Canis lupus ITPR2 (Inositol 1,4,5-trisphosphate receptor type 2)

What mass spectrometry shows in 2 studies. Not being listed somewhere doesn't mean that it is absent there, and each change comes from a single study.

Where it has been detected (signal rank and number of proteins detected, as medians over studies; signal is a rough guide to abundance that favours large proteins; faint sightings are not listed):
- endothelial colony-forming cells [no. 1500 of 7200 (1 study)]

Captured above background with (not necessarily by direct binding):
- anti-GFP pull-downs from MDCK-C7 cells expressing tagged human claudins or GFP; claudin 1 pull-down vs GFP alone: 2.3× (n=4)
- anti-GFP pull-downs from MDCK-C7 cells expressing tagged human claudins or GFP; claudin 14 pull-down vs GFP alone: 2.9× (n=4)
- anti-GFP pull-downs from MDCK-C7 cells expressing tagged human claudins or GFP; claudin 15 pull-down vs GFP alone: 3.3× (n=4)
- anti-GFP pull-downs from MDCK-C7 cells expressing tagged human claudins or GFP; claudin 18.1 pull-down vs GFP alone: 2.9× (n=4); this study has 3 more such comparisons